TBC1D22A Rab-GAP TBC domain-containing protein, Gallus gallus

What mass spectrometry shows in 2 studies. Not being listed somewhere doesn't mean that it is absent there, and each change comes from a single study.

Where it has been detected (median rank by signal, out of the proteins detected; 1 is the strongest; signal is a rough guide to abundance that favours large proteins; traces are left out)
midbrain | no. 3500 of 5800 (1 study)
chondrogenic micromass culture | no. 3600 of 5900 (1 study)

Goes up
day 15 vs day 1 of chondrogenic culture [chondrogenic micromass cultures from chicken embryonic limb bud chondroprogenitor cells]: 1.6-fold (n=3)
day 6 vs day 1 of chondrogenic culture [chondrogenic micromass cultures from chicken embryonic limb bud chondroprogenitor cells]: 1.6-fold (n=3)